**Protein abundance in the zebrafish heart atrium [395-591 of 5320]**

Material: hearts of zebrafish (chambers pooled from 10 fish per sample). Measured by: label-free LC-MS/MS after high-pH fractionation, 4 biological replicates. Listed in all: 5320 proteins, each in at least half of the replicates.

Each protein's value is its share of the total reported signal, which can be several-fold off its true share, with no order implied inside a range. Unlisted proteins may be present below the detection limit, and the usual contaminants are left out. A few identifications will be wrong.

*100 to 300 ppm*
* A2ML1, alpha-2-macroglobulin-like 1
* aass, aminoadipate-semialdehyde synthase
* acad8, acyl-Coenzyme A dehydrogenase family, member 8
* acadsb, acyl-CoA dehydrogenase, short/branched chain
* acot20, si:dkey-11e23.4
* acsf2, acyl-CoA synthetase family member 2
* add1, adducin 1 (alpha)
* add3a, adducin 3 (gamma) a
* adh5, alcohol dehydrogenase 5
* adss2, Adenylosuccinate synthetase isozyme 2
* afg3l2, AFG3 ATPase family gene 3-like 2 (S. cerevisiae)
* ahcyl2, S-adenosylhomocysteine hydrolase-like 2
* ahsg1, alpha-2-HS-glycoprotein
* alad, aminolevulinate dehydratase
* aldh2.1, aldehyde dehydrogenase 2, tandem duplicate 1
* aldh2l, Uncharacterized protein
* anxa5b, annexin A5b
* apoa4b.2, apolipoprotein A-IV
* apoc2, apolipoprotein C-II
* apoeb, Apolipoprotein Eb
* arhgdia, Rho GDP dissociation inhibitor (GDI) alpha
* arvcfb, armadillo repeat gene deleted in velocardiofacial syndrome b
* atp1b1b, ATPase, Na+/K+ transporting, beta 1b polypeptide
* c1qbp, complement component 1, q subcomponent binding protein
* calr, calreticulin
* camk2d2, calcium/calmodulin-dependent protein kinase (CaM kinase) II delta 2
* cap1, Cap1 CAP, adenylate cyclase-associated protein 1
* capza1b, capping protein (actin filament) muscle Z-line, alpha 1b
* capzb, capping protein (actin filament) muscle Z-line, beta
* casq2, calsequestrin 2
* cat, catalase
* cav1, caveolin 1
* cavin1a, polymerase I and transcript release factor a
* cavin2a, serum deprivation response a
* cct3, chaperonin containing TCP1, subunit 3 (gamma)
* cct4, chaperonin containing TCP1, subunit 4 (delta)
* cct5, chaperonin containing TCP1, subunit 5 (epsilon)
* cct7, chaperonin containing TCP1, subunit 7 (eta)
* cct8, chaperonin containing TCP1, subunit 8 (theta)
* cfb, complement factor B
* cirbpb, cold inducible RNA binding protein
* coq9, coenzyme Q9 homolog (S. cerevisiae)
* COX5B, cytochrome c oxidase subunit Vb
* cpne1, copine I
* crata, carnitine O-acetyltransferase a
* CRIP2
* crp3, C-reactive protein 3
* cst14a.2
* cyb5r3, cytochrome b5 reductase 3
* dars, aspartyl-tRNA synthetase
* dbi, diazepam binding inhibitor (GABA receptor modulator, acyl-CoA binding protein)
* ddt, D-dopachrome tautomerase
* ddx39ab, DEAD (Asp-Glu-Ala-Asp) box polypeptide 39Ab
* dhrs4, dehydrogenase/reductase (SDR family) member 2
* dnm1l, Dynamin-1-like protein
* dock7, dedicator of cytokinesis 7
* eef1g, Elongation factor 1-gamma
* ehbp1, EH domain binding protein 1
* ehd1b, EH-domain containing 1b
* ehd2b, EH-domain containing 2
* eif4a1b, eukaryotic translation initiation factor 4A, isoform 1B
* epb41b, erythrocyte membrane protein band 4.1b (elliptocytosis 1, RH-linked)
* fermt2, fermitin family homolog 2 (Drosophila)
* flot1b, flotillin 1b
* flot2a, Flotillin-2a
* fubp1, far upstream element (FUSE) binding protein 1
* fundc2, fun14 domain containing 2
* glud1a, glutamate dehydrogenase 1a
* hibch, 3-hydroxyisobutyryl-Coenzyme A hydrolase
* hmgb1a, high-mobility group box 1a
* hmgb2b, high-mobility group box 2b
* hmgn7
* hnrnpa0a, heterogeneous nuclear ribonucleoprotein A0a
* hnrnpa1a, heterogeneous nuclear ribonucleoprotein A1a
* hnrnpaba, heterogeneous nuclear ribonucleoprotein A/Ba
* hsc70, heat shock cognate 70
* hspa4a, heat shock protein 4a
* hspb7, heat shock protein family, alpha-crystallin-related, b7
* hspg2, heparan sulfate proteoglycan 2
* ilf3b, interleukin enhancer binding factor 3b
* impdh2, Inosine-5'-monophosphate dehydrogenase 2
* ITIH4, inter-alpha-trypsin inhibitor heavy chain family, member 4
* itln3, intelectin 3
* lama4, laminin, alpha 4
* lamc1, Laminin subunit gamma-1
* lgals3b, lectin, galactoside-binding, soluble, 3 (galectin 3)-like
* lmna, lamin A
* lmo7a, LIM domain only 7a
* lrpprc, leucine-rich PPR-motif containing
* macf1a, microtubule-actin crosslinking factor 1
* mcee, methylmalonyl CoA epimerase
* micos13, MICOS complex subunit MIC13
* mrps36, mitochondrial ribosomal protein S36
* myh11a, myosin, heavy polypeptide 11, smooth muscle a
* myh14, myosin, heavy chain 14, non-muscle
* myl1, Myosin, light chain 1, alkali; skeletal, fast
* myo5b, myosin VB
* nampta, nicotinamide phosphoribosyltransferase a
* ncl, nucleolin
* ndrg2, Protein NDRG2
* ndufa12, NADH dehydrogenase (ubiquinone) 1 alpha subcomplex, 12
* ndufb10, NADH dehydrogenase (ubiquinone) 1 beta subcomplex, 10
* ndufb7, NADH dehydrogenase (ubiquinone) 1 beta subcomplex, 7
* ndufb9, NADH dehydrogenase (ubiquinone) 1 beta subcomplex, 9
* ndufs4, NADH dehydrogenase (ubiquinone) Fe-S protein 4, (NADH-coenzyme Q reductase)
* ndufs5, NADH dehydrogenase (ubiquinone) Fe-S protein 5
* ndufs7, NADH dehydrogenase (ubiquinone) Fe-S protein 7, (NADH-coenzyme Q reductase)
* nexn, nexilin (F actin binding protein)
* nid1a, nidogen 1a
* opa1, Dynamin-like GTPase OPA1, mitochondrial
* pdhx, pyruvate dehydrogenase complex, component X
* pdia6, protein disulfide isomerase-related protein (provisional)
* pfn1, profilin 1
* pgam1a, phosphoglycerate mutase 1a
* plg, plasminogen
* postnb, periostin, osteoblast specific factor b
* ppib, peptidylprolyl isomerase B (cyclophilin B)
* ppp1cb, protein phosphatase 1, catalytic subunit, beta isoform
* ppp1r12a, protein phosphatase 1, regulatory (inhibitor) subunit 12A
* ppp2r1ba, protein phosphatase 2 (formerly 2A), regulatory subunit A (PR 65), alpha isoform
* prph, peripherin
* psma1, proteasome (prosome, macropain) subunit, alpha type, 1
* psma2, proteasome (prosome, macropain) subunit, alpha type, 2
* psma3, proteasome (prosome, macropain) subunit, alpha type, 3
* psma5, proteasome (prosome, macropain) subunit, alpha type,5
* psma8, proteasome (prosome, macropain) subunit, alpha type, 8
* psmc1a, proteasome (prosome, macropain) 26S subunit, ATPase, 1a
* psmc2, proteasome (prosome, macropain) 26S subunit, ATPase 2
* psmc4, proteasome (prosome, macropain) 26S subunit, ATPase, 4
* psme1, proteasome activator subunit 1
* pvalb3, parvalbumin 3
* rab11ba, RAB11B, member RAS oncogene family, a
* ran, GTP-binding nuclear protein Ran
* rap1b, RAS related protein 1b
* rbm4.3, RNA binding motif protein 4.3
* rpl10a, Large ribosomal subunit protein uL1
* rpl12, ribosomal protein L12
* rpl13, ribosomal protein L13
* rpl3, ribosomal protein L3
* rpl4, ribosomal protein L4
* rpl5b, ribosomal protein L5b
* rpl6, ribosomal protein L6
* rpl7, ribosomal protein L7
* rpl7a, ribosomal protein L7a
* rpl8, Large ribosomal subunit protein uL2
* rplp2, ribosomal protein, large P2
* rpn1, ribophorin I
* rps10, ribosomal protein S10
* rps18, ribosomal protein S18
* rps19, ribosomal protein S19
* rps2, ribosomal protein S2
* rps3a, Small ribosomal subunit protein eS1
* rps4x, Small ribosomal subunit protein eS4
* rps5, ribosomal protein S5
* rps7, Small ribosomal subunit protein eS7
* rps9, ribosomal protein S9
* rtn3, reticulon 3
* samm50, sorting and assembly machinery component 50 homolog (S. cerevisiae)
* serpinc1, serine (or cysteine) proteinase inhibitor, clade C (antithrombin), member 1
* setb, SET translocation (myeloid leukemia-associated) B
* sfxn3, sideroflexin 3
* shbg, sex hormone binding globulin
* si:ch211-212c13.8, alpha-2-macroglobulin-like 1
* si:ch73-55i23.1, phospholipase A2, group IVC (cytosolic, calcium-independent)
* si:dkey-28b4.8, si:dkey-28b4.8
* si:dkey-40c23.1, deltex 3 like, E3 ubiquitin ligase
* slc25a4, solute carrier family 25 (mitochondrial carrier
* smpx, small muscle protein, X-linked
* smyd1b, SET and MYND domain containing 1b
* sod1, Superoxide dismutase [Cu-Zn]
* SORBS1, sorbin and SH3 domain containing 1
* sult2st3, sulfotransferase family 2, cytosolic sulfotransferase 3
* taldo1, transaldolase 1
* tceb2, transcription elongation factor B (SIII), polypeptide 2 (18kD, elongin B)
* tcp1, t-complex polypeptide 1
* tfr1a, transferrin receptor 1a
* tgm1l1, transglutaminase 1 like 1
* tln2a, talin 2a
* tmod1, tropomodulin 1
* tnnt2c, troponin T2c, cardiac
* tpd52l2b, tumor protein D52-like 2b
* tpm3, tropomyosin 3
* tpt1, tumor protein, translationally-controlled 1
* TST, mercaptopyruvate sulfurtransferase
* ube2na, ubiquitin-conjugating enzyme E2Na
* unc45b, Protein unc-45 homolog B
* vat1, Synaptic vesicle membrane protein VAT-1 homolog
* WDR1, WD repeat domain 1
* xirp1, Xin actin-binding repeat-containing protein 1
* yars, tyrosyl-tRNA synthetase
* ywhah, tyrosine 3-monooxygenase/tryptophan 5-monooxygenase activation protein, eta polypeptide
* ywhaqb, tyrosine 3-monooxygenase/tryptophan 5-monooxygenase activation protein, theta polypeptide b
* zgc:110843
* zgc:112425
* zgc:153867
* zgc:163061
* zgc:86709